Title: NAA10 N-alpha-acetyltransferase 10, Homo sapiens [P41227] (entries 1 to 293 of 880)

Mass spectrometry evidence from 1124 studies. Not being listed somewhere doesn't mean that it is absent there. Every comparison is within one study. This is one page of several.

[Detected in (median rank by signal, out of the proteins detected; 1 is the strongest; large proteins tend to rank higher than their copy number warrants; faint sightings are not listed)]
• SU-DIPGXIII cells	rank 110 of 2600 (1 study)
• SK-MEL-2 cells	rank 260 of 6600 (1 study)
• OV81.2 cells	rank 500 of 7200 (1 study)
• MD55A3 cells	rank 540 of 7700 (1 study)
• NBL-S cells	rank 400 of 3900 (1 study)
• NLF cells	rank 430 of 3600 (1 study)
• iPSC-derived neural stem cells (Homo sapiens with Zika virus)	rank 290 of 1500 (1 study)
• gingival fibroblasts (Homo sapiens with Human alphaherpesvirus 1)	rank 570 of 5200 (1 study)
• LN-18 cells	rank 380 of 2300 (1 study)
• lymphoma cell lines	rank 780 of 9100 (1 study)
• HEK293T cells (Homo sapiens with Severe acute respiratory syndrome coronavirus 2)	rank 610 of 5200 (1 study)
• PANC-1 and stellate cell co-culture	rank 410 of 2200 (1 study)
• telencephalic organoids	rank 700 of 5900 (1 study)
• SEM cells	rank 820 of 8100 (1 study)
• mammary epithelial and breast cancer cell lines	rank 600 of 4300 (1 study)
• urothelial cells	rank 790 of 7500 (1 study)
• T2 cells	rank 630 of 4700 (1 study)
• urothelial cells (Homo sapiens with BK polyomavirus)	rank 800 of 7500 (1 study)
• SNU-C5 cells (Homo sapiens with Escherichia coli)	rank 880 of 9100 (1 study)
• NCI-H2030 cells	rank 710 of 5600 (2 studies, 350 to 1100)
• Ewing sarcoma cells	rank 830 of 7300 (1 study)
• MFM223 and MDA-MB-231 cells	rank 820 of 6900 (1 study)
• iPSC-derived neural stem cells (Homo sapiens with Dengue virus)	rank 390 of 1500 (1 study)
• SNU-C5 cells	rank 900 of 8000 (1 study)
• HCT-15 cells	rank 780 of 5900 (2 studies, 590 to 970)
• ABC-1 cells	rank 600 of 3300 (1 study)
• BT40 cells	rank 720 of 4600 (1 study)
• BJ fibroblasts	rank 530 of 2500 (1 study)
• NALM-6 cells	rank 960 of 8100 (1 study)
• VCaP cells	rank 910 of 7100 (1 study)
• LM2 cells	rank 930 of 7400 (1 study)
• MOLT-4 cells	rank 830 of 5600 (2 studies, 700 to 960)
• A-498 cells	rank 960 of 7400 (1 study)
• HAP1 cells	rank 940 of 7100 (10 studies, middle half 780 to 1200)
• JeKo-1 cells	rank 840 of 5500 (1 study)
• colon cancer cells	rank 880 of 6100 (1 study)
• hematopoietic stem cells	rank 670 of 3500 (1 study)
• SK-N-BE(2)-C cells	rank 780 of 4700 (1 study)
• T-REx-293 cells	rank 960 of 7100 (2 studies, 790 to 1100)
• KBM-7 cells	rank 1000 of 7500 (1 study)
• H460 cells	rank 940 of 6500 (1 study)
• 1321N1 cells	rank 1200 of 11000 (1 study)
• QBI-293 cells	rank 980 of 7000 (1 study)
• iPSC-derived neural stem cells	rank 450 of 1500 (1 study)
• Ramos cells	rank 780 of 4500 (5 studies, 300 to 1100)
• K562 cells	rank 910 of 6000 (22 studies, middle half 710 to 1300)
• renal proximal tubular epithelial cells (Homo sapiens with BK polyomavirus)	rank 1000 of 7500 (1 study)
• HEK293T cells	rank 860 of 5300 (46 studies, middle half 740 to 1200)
• prostate cancer cells	rank 1100 of 8400 (2 studies)
• SiHa cells (Homo sapiens with Human papillomavirus type 16)	rank 740 of 3900 (1 study)
• T-ALL cells	rank 820 of 4800 (2 studies, 440 to 1200)
• KMS-34 cells	rank 820 of 4700 (1 study)
• Expi293F cells	rank 700 of 3400 (1 study)
• HEK293 cells	rank 920 of 5700 (46 studies, middle half 750 to 1300)
• GSC456 glioblastoma stem cells	rank 1000 of 7000 (1 study)
• BE(2)-C cells	rank 900 of 5400 (2 studies, 790 to 1000)
• luminal progenitor cells	rank 940 of 5800 (1 study)
• BLM cells	rank 1100 of 7700 (1 study)
• renal proximal tubular epithelial cells	rank 1100 of 7500 (1 study)
• RKO cells	rank 920 of 5600 (8 studies, middle half 650 to 1100)
• H1792 cells	rank 660 of 2900 (1 study)
• RERF-LC-KJ cells	rank 700 of 3300 (1 study)
• UM-UC-3 cells	rank 800 of 4100 (2 studies, 750 to 860)
• A549 cells (Homo sapiens with Influenza A virus)	rank 1000 of 7100 (4 studies, 870 to 2300)
• HPNE cells	rank 880 of 4900 (1 study)
• SW1990 cells	rank 1100 of 7000 (1 study)
• HT-1080 cells	rank 900 of 5000 (5 studies, 760 to 1600)
• mesangial cells	rank 1000 of 6800 (1 study)
• VL-17A cells	rank 990 of 6100 (1 study)
• SeAx cells	rank 750 of 3500 (1 study)
• OECM-1 cells	rank 1000 of 6700 (1 study)
• ovarian clear cell carcinoma cells	rank 1000 of 6100 (1 study)
• MV4-11 cells	rank 1000 of 6300 (6 studies, 320 to 2000)
• neural progenitor cells	rank 1100 of 7300 (3 studies, 1000 to 2000)
• EOL-1 cells	rank 1000 of 5900 (1 study)
• SK-MEL-147 cells	rank 1200 of 8000 (1 study)
• cancer cell lines	rank 1100 of 6900 (2 studies, 560 to 1700)
• iPSC-derived myoblasts	rank 1000 of 5700 (1 study)
• SQ20B cells	rank 770 of 3200 (1 study)
• UT-7 cells	rank 1000 of 5900 (1 study)
• KM12SM cells	rank 1100 of 6700 (1 study)
• bladder cancer cell lines	rank 960 of 4900 (1 study)
• HCT116 cells	rank 1000 of 5400 (31 studies, middle half 870 to 1400)
• A549-ACE2 cells (Homo sapiens with Severe acute respiratory syndrome coronavirus 2)	rank 1000 of 5700 (3 studies, 880 to 1400)
• imBMEP-A cells	rank 820 of 3500 (1 study)
• WM-266-4 cells	rank 680 of 2500 (1 study)
• PLB-985 cells	rank 1100 of 5900 (1 study)
• cultured cancer cells	rank 1300 of 8300 (1 study)
• A1847 cells	rank 920 of 4400 (1 study)
• cardiac organoids	rank 1100 of 6600 (1 study)
• PL-21 cells	rank 1100 of 5700 (1 study)
• SaOS-2 cells	rank 1200 of 7000 (1 study)
• N/TERT keratinocytes	rank 960 of 4700 (1 study)
• QH cells	rank 830 of 3500 (1 study)
• mammary xenograft tumor (Homo sapiens with Mus musculus)	rank 1300 of 8100 (1 study)
• NCH82 cells	rank 710 of 2600 (1 study)
• Merkel cell carcinoma xenograft tumor (Homo sapiens with Mus musculus)	rank 1500 of 11000 (1 study)
• A375 cells	rank 1100 of 5800 (15 studies, middle half 940 to 1400)
• lymphoblastoid cells	rank 850 of 3600 (2 studies, 830 to 870)
• Mono-Mac-6 cells	rank 1100 of 6000 (1 study)
• THP-1 cells (Homo sapiens with Semliki Forest virus)	rank 1000 of 4900 (1 study)
• JSQ-3 cells	rank 810 of 3300 (1 study)
• Jurkat cells	rank 1100 of 5900 (18 studies, middle half 950 to 1300)
• HFFF-TERT fibroblasts (Homo sapiens with Vaccinia virus)	rank 1200 of 6900 (2 studies, 1000 to 1400)
• Flp-In 293 cells	rank 1200 of 7700 (1 study)
• HPDE cells	rank 720 of 2500 (1 study)
• SK-N-BE(2) cells	rank 1200 of 6600 (2 studies, 870 to 1500)
• bronchial epithelial cells (Homo sapiens with Severe acute respiratory syndrome coronavirus 2)	rank 1100 of 5400 (1 study)
• RPMI-8226 cells	rank 1100 of 6200 (2 studies, 790 to 1500)
• HFFF-TERT fibroblasts	rank 1200 of 6900 (2 studies, 990 to 1400)
• 293T cells	rank 1100 of 5400 (2 studies, 840 to 1300)
• colorectal cancer organoids	rank 1200 of 6200 (3 studies, 760 to 1800)
• bronchial epithelial cells	rank 1100 of 5500 (1 study)
• glioblastoma stem cells	rank 860 of 3400 (1 study)
• SCC61 cells	rank 850 of 3300 (1 study)
• trophectoderm-like cells	rank 1400 of 8600 (1 study)
• LNCaP-abl cells	rank 640 of 1900 (1 study)
• 293T cells (Homo sapiens with Severe acute respiratory syndrome coronavirus 2)	rank 1300 of 7600 (1 study)
• SUM159PT cells	rank 1100 of 5600 (5 studies, 670 to 3200)
• U1 cells (Homo sapiens with Human immunodeficiency virus 1)	rank 1200 of 6400 (1 study)
• A549 cells (Homo sapiens with Severe acute respiratory syndrome coronavirus 2)	rank 950 of 4100 (4 studies, 450 to 1400)
• 143B cells	rank 1000 of 4500 (1 study)
• RPE1 cells	rank 920 of 3800 (4 studies, 690 to 1200)
• mobilized peripheral blood CD34+ cells	rank 1400 of 8300 (1 study)
• U937 cells	rank 1100 of 5400 (6 studies, 870 to 2300)
• MIA PaCa-2 cells	rank 1100 of 5600 (10 studies, middle half 910 to 1400)
• RS4;11 cells	rank 1100 of 5800 (1 study)
• OCI-AML2 cells	rank 1100 of 5200 (2 studies, 1000 to 1200)
• bronchial epithelial cells (Homo sapiens with Severe acute respiratory syndrome-related coronavirus)	rank 1100 of 5400 (1 study)
• H1299 cells	rank 1300 of 7300 (3 studies, 750 to 1900)
• NCI-H1975 cells	rank 1100 of 5500 (2 studies, 1100 to 1200)
• SET-2 cells	rank 1200 of 5900 (1 study)
• OKF6/TERT1 cells	rank 990 of 4100 (1 study)
• HFF-1 cells (Homo sapiens with Monkeypox virus)	rank 840 of 3000 (1 study)
• SIG-M5 cells	rank 1200 of 5800 (1 study)
• MM6 cells	rank 1200 of 5900 (1 study)
• MEG-01 cells	rank 1300 of 7300 (2 studies, 1200 to 1400)
• neurons	rank 1200 of 5800 (1 study)
• pancreatic cancer cell lines	rank 920 of 3500 (1 study)
• SW48 cells	rank 900 of 3400 (1 study)
• induced pluripotent stem cells	rank 1300 of 7300 (17 studies, middle half 1100 to 1700)
• NCI-H1568 cells	rank 1300 of 7200 (1 study)
• tumor pericytes	rank 1200 of 5600 (1 study)
• GAMG cells	rank 1300 of 7000 (2 studies, 1200 to 1400)
• HPAF-II cells	rank 1100 of 4900 (1 study)
• skin fibroblasts	rank 1100 of 4400 (7 studies, 380 to 2100)
• THP-1 macrophages	rank 1100 of 4900 (9 studies, middle half 1100 to 1500)
• SK-MEL-28 cells	rank 1300 of 7000 (2 studies, 610 to 2000)
• NCI-H1650 cells	rank 920 of 3300 (1 study)
• MUTZ-3 cells	rank 1000 of 4200 (1 study)
• LP-1 cells	rank 1400 of 8100 (1 study)
• umbilical vein endothelial cells	rank 1200 of 5400 (5 studies, 700 to 1600)
• HEL92.1.7 cells	rank 1200 of 5800 (1 study)
• LM3 cells	rank 1200 of 5300 (1 study)
• Capan-2 cells	rank 1100 of 4900 (1 study)
• A549-ACE2 cells	rank 1200 of 5700 (3 studies, 880 to 1400)
• OPM-2 cells	rank 1400 of 8100 (1 study)
• germinal vesicle oocytes	rank 1200 of 6000 (1 study)
• BJ-5ta cells	rank 1300 of 6400 (1 study)
• SD-1 cells	rank 1200 of 5700 (1 study)
• SW620 cells	rank 1300 of 6700 (4 studies, 1000 to 1800)
• ME-1 cells	rank 1200 of 5800 (1 study)
• KG-1a cells	rank 1200 of 6000 (1 study)
• 2-cell embryo	rank 1300 of 6100 (1 study)
• OCI-AML5 cells	rank 1200 of 5900 (1 study)
• cultured breast cell line	rank 1400 of 6900 (1 study)
• HCC1937 cells	rank 1000 of 4100 (1 study)
• leukemic stem/progenitor cells	rank 1400 of 7800 (1 study)
• SW480 cells	rank 1400 of 6900 (7 studies, 820 to 3900)
• MKN cells	rank 770 of 2200 (1 study)
• A431 cells	rank 1300 of 6200 (4 studies, 1000 to 1500)
• A549 cells	rank 1300 of 6300 (27 studies, middle half 980 to 1500)
• OE19 cells	rank 940 of 3200 (1 study)
• double-positive cells	rank 1200 of 5800 (1 study)
• OE33 cells	rank 1100 of 4600 (2 studies, 730 to 1500)
• HFFF-TERT fibroblasts (Homo sapiens with Human betaherpesvirus 5)	rank 1400 of 7000 (2 studies, 1200 to 1600)
• U-87 MG cells	rank 1400 of 7400 (3 studies, 890 to 2000)
• BT-549 cells	rank 1300 of 5900 (4 studies, 770 to 1400)
• MDA-MB-468 cells	rank 1300 of 6200 (4 studies, 1000 to 3000)
• HL-60 cells	rank 1100 of 4500 (6 studies, 770 to 3600)
• neural stem cells	rank 1500 of 8400 (2 studies, 1500 to 1600)
• HaCaT cells	rank 1300 of 5800 (5 studies, 1000 to 2800)
• BEAS-2B cells	rank 850 of 2500 (3 studies, 600 to 1600)
• SKM-1 cells	rank 1300 of 6000 (1 study)
• NB4 cells	rank 1300 of 6000 (1 study)
• SK-N-BE(2) cells (Homo sapiens with Human alphaherpesvirus 3)	rank 1300 of 5600 (1 study)
• iPSC-derived retinal pigment epithelium	rank 1500 of 7600 (1 study)
• HMEC-1 cells	rank 980 of 3300 (1 study)
• kidney tubular epithelial cells	rank 1600 of 9200 (1 study)
• HCC38 cells	rank 530 of 960 (1 study)
• 1BR3-hTERT cells	rank 1500 of 7400 (1 study)
• HBEC3-KT cells	rank 1200 of 4600 (1 study)
• Ishikawa cells	rank 1300 of 5400 (2 studies, 1200 to 1300)
• MOLM-13 cells	rank 1200 of 4800 (4 studies, 840 to 1800)
• LS1034 cells	rank 1500 of 7900 (1 study)
• H226 cells	rank 960 of 3100 (1 study)
• SCC13 cells	rank 1100 of 4400 (1 study)
• Huh1 cells	rank 1300 of 5900 (2 studies, 1100 to 1500)
• giant cell tumor of bone cells	rank 1500 of 7000 (1 study)
• HK-2 cells	rank 1200 of 4600 (2 studies, 860 to 1500)
• fibroblasts (Homo sapiens with Murine respirovirus)	rank 1500 of 7300 (1 study)
• CD34+ hematopoietic stem/progenitor cells	rank 1500 of 7000 (1 study)
• MM.1S cells	rank 1300 of 5600 (8 studies, middle half 980 to 1600)
• MO3.13 cells	rank 860 of 2400 (2 studies, 290 to 1400)
• Panc 10.05 cells	rank 1300 of 5500 (1 study)
• KM12C cells	rank 1400 of 6800 (1 study)
• trophectoderm stem cells	rank 960 of 3000 (1 study)
• HLE-B3 cells	rank 1200 of 4600 (1 study)
• hCMEC/D3 cells	rank 1300 of 5500 (2 studies, 330 to 2300)
• MDA-MB-231 cells	rank 1200 of 4700 (34 studies, middle half 900 to 1400)
• iPSC-derived dopaminergic neurons	rank 1700 of 8800 (1 study)
• glioma stem cells	rank 1500 of 7000 (3 studies, 1300 to 1600)
• LPS141 cells	rank 1400 of 6600 (1 study)
• HMy2.C1R cells	rank 1600 of 7700 (1 study)
• SH-SY5Y cells	rank 1500 of 7300 (14 studies, middle half 1300 to 1900)
• mesenchymal stem cells	rank 1400 of 6300 (3 studies, 1100 to 1700)
• A549 cells (Homo sapiens with Influenza B virus)	rank 1300 of 5300 (1 study)
• embryonic stem cells	rank 1500 of 7100 (6 studies, 1300 to 2100)
• Hs68 cells	rank 610 of 1200 (1 study)
• neuroblastoma cells	rank 1100 of 3800 (1 study)
• Huh7 xenograft tumor (Homo sapiens with Mus musculus)	rank 1200 of 4400 (1 study)
• Kasumi-1 cells	rank 1200 of 4500 (3 studies, 670 to 2000)
• activated CD4+ T cells	rank 1100 of 3400 (1 study)
• SNU-423 cells	rank 1500 of 6600 (1 study)
• RD cells (Homo sapiens with Enterovirus A71)	rank 930 of 2600 (1 study)
• A375R cells	rank 1400 of 5600 (1 study)
• PC-3 cells	rank 1400 of 5800 (10 studies, middle half 1300 to 2300)
• Caco-2 cells	rank 1400 of 5700 (4 studies, 940 to 4000)
• NB1 cells	rank 1700 of 8300 (2 studies, 800 to 2500)
• H9 embryonic stem cells	rank 1200 of 4600 (1 study)
• T24 cells	rank 1400 of 5700 (3 studies, 690 to 2800)
• fibroblasts	rank 1400 of 5700 (6 studies, 350 to 2100)
• LX-2 cells	rank 1600 of 7300 (2 studies, 1500 to 1600)
• A549 cells (Homo sapiens with Simian adenovirus Y25 with Severe acute respiratory syndrome coronavirus 2)	rank 1500 of 6400 (1 study)
• HPAC cells	rank 1200 of 4300 (2 studies)
• LNCaP cells	rank 1400 of 6000 (7 studies, 1100 to 2800)
• brain endothelial cells	rank 1700 of 8500 (1 study)
• Hep3B2.1-7 cells	rank 1500 of 6600 (1 study)
• Panc-1 cells	rank 1400 of 5600 (8 studies, middle half 1100 to 1600)
• T cells	rank 1100 of 3700 (7 studies, 470 to 2000)
• EBC-1 cells	rank 1300 of 5000 (2 studies)
• H441 cells	rank 1600 of 7600 (3 studies, 1000 to 2300)
• trophoblast stem cells	rank 1200 of 4400 (1 study)
• SK-BR-3 cells	rank 1400 of 5600 (3 studies, 1300 to 3100)
• dermal lymphatic endothelial cells	rank 1300 of 4600 (1 study)
• ERα-CALUX cells	rank 1300 of 4700 (1 study)
• PC-3 and PC-3M cells	rank 960 of 2600 (1 study)
• A549-ACE2 cells (Homo sapiens with Severe acute respiratory syndrome-related coronavirus)	rank 1400 of 5700 (1 study)
• KG-1 cells	rank 1500 of 6000 (1 study)
• A549-hACE2 cells (Homo sapiens with Severe acute respiratory syndrome coronavirus 2)	rank 1500 of 6700 (1 study)
• H4 cells	rank 1300 of 5100 (1 study)
• WPMY-1 cells	rank 1000 of 3100 (1 study)
• colon organoids	rank 1600 of 7500 (1 study)
• A549-hACE2 cells	rank 1500 of 6700 (1 study)
• MCF7-TR cells	rank 680 of 1300 (1 study)
• A431/CCKBR cells	rank 1100 of 3500 (1 study)
• MDA-MB-436 cells	rank 770 of 1600 (1 study)
• SK-HEP-1 cells	rank 1200 of 3600 (1 study)
• skin organoid epidermis	rank 1600 of 7100 (1 study)
• HFF-1 cells	rank 1300 of 4700 (4 studies, 840 to 2400)
• ML-2 cells	rank 1500 of 5800 (1 study)
• bone marrow reticulocytes	rank 800 of 1700 (1 study)
• AMO-1 cells	rank 1200 of 3900 (2 studies, 780 to 1600)
• SKOV3-IP1 cells	rank 1500 of 6300 (1 study)
• 22Rv1 cells	rank 1400 of 5100 (9 studies, middle half 870 to 1700)
• CHME3 cells	rank 1200 of 3800 (1 study)
• LNCaP AI cells	rank 1600 of 6700 (1 study)
• 451Lu cells	rank 1200 of 4000 (1 study)
• OVCAR-3 cells	rank 1700 of 7300 (3 studies, 990 to 2000)
• THP-1 cells	rank 1400 of 5500 (14 studies, middle half 1100 to 1600)
• naive pluripotent stem cells	rank 1300 of 4300 (1 study)
• MRC-5 cells	rank 1300 of 4700 (2 studies, 890 to 1800)
• MCF10A cells	rank 1500 of 6000 (8 studies, middle half 1300 to 1900)
• testis	rank 1200 of 3900 (2 studies, 580 to 1900)
• C-28/I2 cells	rank 1200 of 3800 (1 study)
• fibroblasts (Homo sapiens with human cytomegalovirus)	rank 1600 of 6600 (1 study)
• osteosarcoma cells	rank 1700 of 7100 (1 study)
• HaCaT cells (Homo sapiens with Human alphaherpesvirus 1)	rank 1500 of 5800 (1 study)
• EGI-1 cells	rank 1500 of 5800 (1 study)
• HT-29 cells	rank 1700 of 7100 (6 studies, 670 to 2400)
• Huh7 cells	rank 1700 of 7300 (10 studies, middle half 1400 to 2400)
• H4 neuroglioma cells	rank 1200 of 3500 (1 study)
• glioblastoma cells	rank 1600 of 6800 (4 studies, 1200 to 4000)
• Hs 578T cells	rank 1500 of 5600 (2 studies, 870 to 2100)
• lung endothelial cells	rank 1800 of 8500 (1 study)
• iPSC-derived cardiac cells	rank 1700 of 6800 (1 study)
• IMR-90 cells	rank 1700 of 7500 (1 study)
• OCI-AML3 cells	rank 1300 of 4300 (3 studies, 800 to 1400)
• AML cells	rank 1500 of 5800 (4 studies, 640 to 2600)
• A2780 cells	rank 1700 of 7300 (3 studies, 1400 to 2700)
• HK-2 cells (Homo sapiens with Severe acute respiratory syndrome coronavirus 2)	rank 1300 of 4300 (1 study)
• NCI-H838 cells	rank 1100 of 3100 (1 study)
• U251 cells	rank 1500 of 5400 (3 studies, 860 to 1600)